Title: PMEI domain-containing protein (VIT_00s0323g00060) in Vitis vinifera

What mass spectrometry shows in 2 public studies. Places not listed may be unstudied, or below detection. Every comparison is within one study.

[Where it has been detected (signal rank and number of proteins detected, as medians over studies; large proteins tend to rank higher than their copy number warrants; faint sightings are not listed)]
- leaf petiole (Vitis vinifera with Grapevine red blotch virus)	#1600 of 4000 (1 study)
- leaf petiole	#1700 of 3900 (1 study)

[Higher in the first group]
- veraison vs pre-veraison — berry mesocarp of Niagara Rosada grapevine — 21-fold (n=3)
- post-veraison vs pre-veraison — berry mesocarp of Niagara Rosada grapevine — 8.3-fold (n=3)

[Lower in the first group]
- post-veraison vs veraison — berry mesocarp of Niagara Rosada grapevine — 2.3-fold (n=3)